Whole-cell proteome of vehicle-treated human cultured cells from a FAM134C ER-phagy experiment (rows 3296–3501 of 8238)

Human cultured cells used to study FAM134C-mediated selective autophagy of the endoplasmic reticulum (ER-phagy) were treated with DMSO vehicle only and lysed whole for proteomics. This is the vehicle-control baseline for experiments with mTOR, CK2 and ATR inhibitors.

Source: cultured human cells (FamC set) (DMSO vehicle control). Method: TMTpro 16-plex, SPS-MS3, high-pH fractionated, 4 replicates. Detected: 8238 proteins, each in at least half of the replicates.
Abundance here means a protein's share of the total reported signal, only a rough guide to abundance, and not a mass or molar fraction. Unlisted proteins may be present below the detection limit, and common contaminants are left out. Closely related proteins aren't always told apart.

• KDM1B Lysine-specific histone demethylase 2 [Q8NB78] — 84 ppm
• CCNB2 G2/mitotic-specific cyclin-B2 [O95067] — 84 ppm
• PFDN4 Prefoldin subunit 4 [Q9NQP4] — 84 ppm
• LGALS3 Galectin-3 [P17931] — 84 ppm
• CHMP4B Charged multivesicular body protein 4b [Q9H444] — 84 ppm
• ACOX3 Peroxisomal acyl-coenzyme A oxidase 3 [O15254] — 84 ppm
• CCNA2 Cyclin-A2 [P20248] — 84 ppm
• WDR4 tRNA (guanine-N(7)-)-methyltransferase non-catalytic subunit WDR4 [P57081] — 84 ppm
• GYG1 Glycogenin-1 [P46976] — 84 ppm
• GBA1 Lysosomal acid glucosylceramidase [P04062] — 83 ppm
• MRTFB Myocardin-related transcription factor B [Q9ULH7] — 83 ppm
• WDR89 WD repeat-containing protein 89 [Q96FK6] — 83 ppm
• VPS8 Vacuolar protein sorting-associated protein 8 homolog [Q8N3P4] — 83 ppm
• STX5 Syntaxin-5 [Q13190] — 83 ppm
• ECD Protein ecdysoneless homolog [O95905] — 83 ppm
• SH3GLB2 Endophilin-B2 [Q9NR46] — 83 ppm
• FBXO22 F-box only protein 22 [Q8NEZ5] — 83 ppm
• POLB DNA polymerase beta [P06746] — 83 ppm
• HACD3 Very-long-chain (3R)-3-hydroxyacyl-CoA dehydratase 3 [Q9P035] — 83 ppm
• EEF1E1 Eukaryotic translation elongation factor 1 epsilon-1 [O43324] — 83 ppm
• UBFD1 Ubiquitin domain-containing protein UBFD1 [O14562] — 83 ppm
• COG7 Conserved oligomeric Golgi complex subunit 7 [P83436] — 83 ppm
• RP2 Protein XRP2 [O75695] — 83 ppm
• GMPPB Mannose-1-phosphate guanylyltransferase catalytic subunit beta [Q9Y5P6] — 83 ppm
• CFDP1 Craniofacial development protein 1 [Q9UEE9] — 83 ppm
• KNSTRN Small kinetochore-associated protein [Q9Y448] — 83 ppm
• TP53BP2 Apoptosis-stimulating of p53 protein 2 [Q13625] — 83 ppm
• SLC7A5 Large neutral amino acids transporter small subunit 1 [Q01650] — 83 ppm
• VPS29 Vacuolar protein sorting-associated protein 29 [Q9UBQ0] — 83 ppm
• ECI1 Enoyl-CoA delta isomerase 1, mitochondrial [P42126] — 83 ppm
• MOB1B MOB kinase activator 1B [Q7L9L4] — 83 ppm
• MED8 Mediator of RNA polymerase II transcription subunit 8 [Q96G25] — 83 ppm
• DMXL1 DmX-like protein 1 [Q9Y485] — 83 ppm
• GTF2H3 General transcription factor IIH subunit 3 [Q13889] — 83 ppm
• DCUN1D5 DCN1-like protein 5 [Q9BTE7] — 83 ppm
• S100A2 Protein S100-A2 [P29034] — 83 ppm
• LIMCH1 LIM and calponin homology domains-containing protein 1 [Q9UPQ0] — 83 ppm
• SLC25A22 Mitochondrial glutamate carrier 1 [Q9H936] — 83 ppm
• TRIP4 Activating signal cointegrator 1 [Q15650] — 83 ppm
• RAB21 Ras-related protein Rab-21 [Q9UL25] — 83 ppm
• PIBF1 Progesterone-induced-blocking factor 1 [Q8WXW3] — 83 ppm
• FSAF1 40S small subunit processome assembly factor 1 [Q8NDD1] — 83 ppm
• ANAPC2 Anaphase-promoting complex subunit 2 [Q9UJX6] — 83 ppm
• WDR45B WD repeat domain phosphoinositide-interacting protein 3 [Q5MNZ6] — 83 ppm
• NCSTN Nicastrin [Q92542] — 83 ppm
• HERC1 Probable E3 ubiquitin-protein ligase HERC1 [Q15751] — 83 ppm
• XPNPEP3 Xaa-Pro aminopeptidase 3 [Q9NQH7] — 83 ppm
• POLR2C DNA-directed RNA polymerase II subunit RPB3 [P19387] — 82 ppm
• VKORC1L1 Vitamin K epoxide reductase complex subunit 1-like protein 1 [Q8N0U8] — 82 ppm
• DCPS m7GpppX diphosphatase [Q96C86] — 82 ppm
• AMIGO2 Amphoterin-induced protein 2 [Q86SJ2] — 82 ppm
• HTATIP2 Protein HTATIP2 [Q9BUP3] — 82 ppm
• LSM14B Protein LSM14 homolog B [Q9BX40] — 82 ppm
• DAB2 Disabled homolog 2 [P98082] — 82 ppm
• MAVS Mitochondrial antiviral-signaling protein [Q7Z434] — 82 ppm
• CAPN5 Calpain-5 [O15484] — 82 ppm
• STRN4 Striatin-4 [Q9NRL3] — 82 ppm
• SPAG1 Sperm-associated antigen 1 [Q07617] — 82 ppm
• MOCS2 Molybdopterin synthase catalytic subunit [O96007] — 82 ppm
• KIRREL1 Kin of IRRE-like protein 1 [Q96J84] — 82 ppm
• SEC11A Signal peptidase complex catalytic subunit SEC11A [P67812] — 82 ppm
• CSRP2 Cysteine and glycine-rich protein 2 [Q16527] — 82 ppm
• ARF5 ADP-ribosylation factor 5 [P84085] — 82 ppm
• MIOS GATOR2 complex protein MIOS [Q9NXC5] — 82 ppm
• ITGA5 Integrin alpha-5 [P08648] — 82 ppm
• NT5DC1 5'-nucleotidase domain-containing protein 1 [Q5TFE4] — 82 ppm
• EPS8 Epidermal growth factor receptor kinase substrate 8 [Q12929] — 82 ppm
• FUCA2 Plasma alpha-L-fucosidase [Q9BTY2] — 82 ppm
• SERPINB1 Leukocyte elastase inhibitor [P30740] — 82 ppm
• MCAT Malonyl-CoA-acyl carrier protein transacylase, mitochondrial [Q8IVS2] — 82 ppm
• MIB1 E3 ubiquitin-protein ligase MIB1 [Q86YT6] — 82 ppm
• MAN1B1 Endoplasmic reticulum mannosyl-oligosaccharide 1,2-alpha-mannosidase [Q9UKM7] — 82 ppm
• MTCH2 Mitochondrial carrier homolog 2 [Q9Y6C9] — 82 ppm
• RAB6B Ras-related protein Rab-6B [Q9NRW1] — 82 ppm
• MPG DNA-3-methyladenine glycosylase [P29372] — 82 ppm
• MTCL1 Microtubule cross-linking factor 1 [Q9Y4B5] — 82 ppm
• TDRD7 Tudor domain-containing protein 7 [Q8NHU6] — 82 ppm
• BCL2L13 Bcl-2-like protein 13 [Q9BXK5] — 82 ppm
• TBC1D2 TBC1 domain family member 2A [Q9BYX2] — 81 ppm
• STAT6 Signal transducer and activator of transcription 6 [P42226] — 81 ppm
• DHFR Dihydrofolate reductase [P00374] — 81 ppm
• UBE2Q1 Ubiquitin-conjugating enzyme E2 Q1 [Q7Z7E8] — 81 ppm
• GOLM2 Protein GOLM2 [Q6P4E1] — 81 ppm
• DUSP11 RNA/RNP complex-1-interacting phosphatase [O75319] — 81 ppm
• CDC42EP4 Cdc42 effector protein 4 [Q9H3Q1] — 81 ppm
• WARS2 Tryptophan--tRNA ligase, mitochondrial [Q9UGM6] — 81 ppm
• MB21D2 Nucleotidyltransferase MB21D2 [Q8IYB1] — 81 ppm
• CENPI Centromere protein I [Q92674] — 81 ppm
• NDUFS6 NADH dehydrogenase [ubiquinone] iron-sulfur protein 6, mitochondrial [O75380] — 81 ppm
• VPS53 Vacuolar protein sorting-associated protein 53 homolog [Q5VIR6] — 81 ppm
• PHF2 Lysine-specific demethylase PHF2 [O75151] — 81 ppm
• UCK2 Uridine-cytidine kinase 2 [Q9BZX2] — 81 ppm
• HOMER3 Homer protein homolog 3 [Q9NSC5] — 81 ppm
• SIRT1 NAD-dependent protein deacetylase sirtuin-1 [Q96EB6] — 81 ppm
• ZNF800 Zinc finger protein 800 [Q2TB10] — 81 ppm
• BLTP2 Bridge-like lipid transfer protein family member 2 [Q14667] — 81 ppm
• PSMG1 Proteasome assembly chaperone 1 [O95456] — 81 ppm
• RPP40 Ribonuclease P protein subunit p40 [O75818] — 81 ppm
• M6PR Cation-dependent mannose-6-phosphate receptor [P20645] — 81 ppm
• NT5C2 Cytosolic purine 5'-nucleotidase [P49902] — 81 ppm
• TANC2 Protein TANC2 [Q9HCD6] — 81 ppm
• DRAP1 Dr1-associated corepressor [Q14919] — 81 ppm
• BEND3 BEN domain-containing protein 3 [Q5T5X7] — 81 ppm
• DNAJC17 DnaJ homolog subfamily C member 17 [Q9NVM6] — 81 ppm
• ZFP91 E3 ubiquitin-protein ligase ZFP91 [Q96JP5] — 81 ppm
• ERI3 ERI1 exoribonuclease 3 [O43414] — 80 ppm
• EMC8 ER membrane protein complex subunit 8 [O43402] — 80 ppm
• THNSL1 Threonine synthase-like 1 [Q8IYQ7] — 80 ppm
• MPP1 55 kDa erythrocyte membrane protein [Q00013] — 80 ppm
• UCHL5 Ubiquitin carboxyl-terminal hydrolase isozyme L5 [Q9Y5K5] — 80 ppm
• STK3 Serine/threonine-protein kinase 3 [Q13188] — 80 ppm
• SMG5 Nonsense-mediated mRNA decay factor SMG5 [Q9UPR3] — 80 ppm
• DPYSL4 Dihydropyrimidinase-related protein 4 [O14531] — 80 ppm
• CHTOP Chromatin target of PRMT1 protein [Q9Y3Y2] — 80 ppm
• CREB5 Cyclic AMP-responsive element-binding protein 5 [Q02930] — 80 ppm
• MRPL21 Large ribosomal subunit protein bL21m [Q7Z2W9] — 80 ppm
• LGALS8 Galectin-8 [O00214] — 80 ppm
• DCUN1D1 DCN1-like protein 1 [Q96GG9] — 80 ppm
• RO60 RNA-binding protein RO60 [P10155] — 80 ppm
• ABRAXAS2 BRISC complex subunit Abraxas 2 [Q15018] — 80 ppm
• PDCD5 Programmed cell death protein 5 [O14737] — 80 ppm
• NHP2 H/ACA ribonucleoprotein complex subunit 2 [Q9NX24] — 80 ppm
• UBR7 Putative E3 ubiquitin-protein ligase UBR7 [Q8N806] — 80 ppm
• HLA-C HLA class I histocompatibility antigen, C alpha chain [P10321] — 80 ppm
• ATP5MG ATP synthase F(0) complex subunit g, mitochondrial [O75964] — 80 ppm
• COG6 Conserved oligomeric Golgi complex subunit 6 [Q9Y2V7] — 80 ppm
• PPP1R7 Protein phosphatase 1 regulatory subunit 7 [Q15435] — 80 ppm
• PDCD2 Programmed cell death protein 2 [Q16342] — 80 ppm
• UPF3B Regulator of nonsense transcripts 3B [Q9BZI7] — 80 ppm
• OTULIN Ubiquitin thioesterase otulin [Q96BN8] — 80 ppm
• RBM15B Putative RNA-binding protein 15B [Q8NDT2] — 80 ppm
• RNF214 RING finger protein 214 [Q8ND24] — 80 ppm
• SKIC8 Superkiller complex protein 8 [Q9GZS3] — 79 ppm
• MRPS34 Small ribosomal subunit protein mS34 [P82930] — 79 ppm
• MEMO1 Protein MEMO1 [Q9Y316] — 79 ppm
• TP53RK EKC/KEOPS complex subunit TP53RK [Q96S44] — 79 ppm
• ITPRIP Inositol 1,4,5-trisphosphate receptor-interacting protein [Q8IWB1] — 79 ppm
• SF3B5 Splicing factor 3B subunit 5 [Q9BWJ5] — 79 ppm
• ANKRD52 Serine/threonine-protein phosphatase 6 regulatory ankyrin repeat subunit C [Q8NB46] — 79 ppm
• GSPT2 Eukaryotic peptide chain release factor GTP-binding subunit ERF3B [Q8IYD1] — 79 ppm
• PWP1 Periodic tryptophan protein 1 homolog [Q13610] — 79 ppm
• CGGBP1 CGG triplet repeat-binding protein 1 [Q9UFW8] — 79 ppm
• RIGI Antiviral innate immune response receptor RIG-I [O95786] — 79 ppm
• PACS1 Phosphofurin acidic cluster sorting protein 1 [Q6VY07] — 79 ppm
• EIF4A2 Eukaryotic initiation factor 4A-II [Q14240] — 79 ppm
• ERI1 3'-5' exoribonuclease 1 [Q8IV48] — 79 ppm
• CNPY2 Protein canopy homolog 2 [Q9Y2B0] — 79 ppm
• OSGEPL1 tRNA N6-adenosine threonylcarbamoyltransferase, mitochondrial [Q9H4B0] — 79 ppm
• DNAJC19 Mitochondrial import inner membrane translocase subunit TIM14 [Q96DA6] — 79 ppm
• SIPA1 Signal-induced proliferation-associated protein 1 [Q96FS4] — 79 ppm
• PLCD3 1-phosphatidylinositol 4,5-bisphosphate phosphodiesterase delta-3 [Q8N3E9] — 79 ppm
• MFGE8 Lactadherin [Q08431] — 79 ppm
• USP32 Ubiquitin carboxyl-terminal hydrolase 32 [Q8NFA0] — 79 ppm
• RASA4 Ras GTPase-activating protein 4 [O43374] — 79 ppm
• ACP1 Low molecular weight phosphotyrosine protein phosphatase [P24666] — 79 ppm
• AK1 Adenylate kinase isoenzyme 1 [P00568] — 79 ppm
• CARMIL1 F-actin-uncapping protein LRRC16A [Q5VZK9] — 79 ppm
• TBC1D10B TBC1 domain family member 10B [Q4KMP7] — 79 ppm
• MMTAG2 Multiple myeloma tumor-associated protein 2 [Q9BU76] — 79 ppm
• APOL2 Apolipoprotein L2 [Q9BQE5] — 78 ppm
• TAF10 Transcription initiation factor TFIID subunit 10 [Q12962] — 78 ppm
• CRK Adapter molecule crk [P46108] — 78 ppm
• RSRC1 Serine/Arginine-related protein 53 [Q96IZ7] — 78 ppm
• CYP20A1 Cytochrome P450 20A1 [Q6UW02] — 78 ppm
• MSTO1 Protein misato homolog 1 [Q9BUK6] — 78 ppm
• KDM4A Lysine-specific demethylase 4A [O75164] — 78 ppm
• RPF1 Ribosome production factor 1 [Q9H9Y2] — 78 ppm
• FAM118B Protein FAM118B [Q9BPY3] — 78 ppm
• SH3BP1 SH3 domain-binding protein 1 [Q9Y3L3] — 78 ppm
• AFAP1 Actin filament-associated protein 1 [Q8N556] — 78 ppm
• GABPA GA-binding protein alpha chain [Q06546] — 78 ppm
• CHCHD6 MICOS complex subunit MIC25 [Q9BRQ6] — 78 ppm
• GNAI3 Guanine nucleotide-binding protein G(i) subunit alpha-3 [P08754] — 78 ppm
• ZNF830 Zinc finger protein 830 [Q96NB3] — 78 ppm
• LDLR Low-density lipoprotein receptor [P01130] — 78 ppm
• LOXL2 Lysyl oxidase homolog 2 [Q9Y4K0] — 78 ppm
• LSM7 U6 snRNA-associated Sm-like protein LSm7 [Q9UK45] — 78 ppm
• RFX1 MHC class II regulatory factor RFX1 [P22670] — 78 ppm
• CDK4 Cyclin-dependent kinase 4 [P11802] — 78 ppm
• CDCA5 Sororin [Q96FF9] — 78 ppm
• PPT1 Palmitoyl-protein thioesterase 1 [P50897] — 78 ppm
• GXYLT1 Glucoside xylosyltransferase 1 [Q4G148] — 78 ppm
• PIP5K1A Phosphatidylinositol 4-phosphate 5-kinase type-1 alpha [Q99755] — 78 ppm
• HSPB8 Heat shock protein beta-8 [Q9UJY1] — 78 ppm
• CLGN Calmegin [O14967] — 78 ppm
• RBM3 RNA-binding protein 3 [P98179] — 78 ppm
• FAH Fumarylacetoacetase [P16930] — 78 ppm
• PLGRKT Plasminogen receptor (KT) [Q9HBL7] — 78 ppm
• BTF3L4 Transcription factor BTF3 homolog 4 [Q96K17] — 78 ppm
• CENPQ Centromere protein Q [Q7L2Z9] — 78 ppm
• BCS1L Mitochondrial chaperone BCS1 [Q9Y276] — 78 ppm
• MTX1 Metaxin-1 [Q13505] — 77 ppm
• CCDC134 Coiled-coil domain-containing protein 134 [Q9H6E4] — 77 ppm
• NSMCE3 Non-structural maintenance of chromosomes element 3 homolog [Q96MG7] — 77 ppm
• UBQLN2 Ubiquilin-2 [Q9UHD9] — 77 ppm
• QDPR Dihydropteridine reductase [P09417] — 77 ppm
• AGFG1 Arf-GAP domain and FG repeat-containing protein 1 [P52594] — 77 ppm
• PTER N-acetyltaurine hydrolase [Q96BW5] — 77 ppm
• COA7 Cytochrome c oxidase assembly factor 7 [Q96BR5] — 77 ppm
• PTPRG Receptor-type tyrosine-protein phosphatase gamma [P23470] — 77 ppm
• ENY2 Transcription and mRNA export factor ENY2 [Q9NPA8] — 77 ppm
• LANCL2 LanC-like protein 2 [Q9NS86] — 77 ppm
• PTPRM Receptor-type tyrosine-protein phosphatase mu [P28827] — 77 ppm
• ZHX2 Zinc fingers and homeoboxes protein 2 [Q9Y6X8] — 77 ppm
• DUSP3 Dual specificity protein phosphatase 3 [P51452] — 77 ppm
• UBA5 Ubiquitin-like modifier-activating enzyme 5 [Q9GZZ9] — 77 ppm